Ixodes ricinus A0A0K8RH49, Putative cuticle protein

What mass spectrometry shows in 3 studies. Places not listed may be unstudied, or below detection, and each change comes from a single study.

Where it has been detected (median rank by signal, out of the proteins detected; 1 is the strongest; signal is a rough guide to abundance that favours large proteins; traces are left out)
- midgut	#94 of 740 (2 studies, 82 to 110)

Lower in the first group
- two days of feeding vs unfed — midgut of Ixodes ricinus nymphs — quantified only in unfed (n=3)
- fully fed vs unfed — midgut of Ixodes ricinus nymphs — quantified only in unfed (n=3)
- 3 days of feeding vs unfed — midgut of adult female Ixodes ricinus ticks — 12-fold (n=3)
- 5 days of feeding vs unfed — midgut of adult female Ixodes ricinus ticks — 48-fold (n=3)
- 11 days after detachment vs unfed — midgut of adult female Ixodes ricinus ticks — quantified only in Unfed (n=3)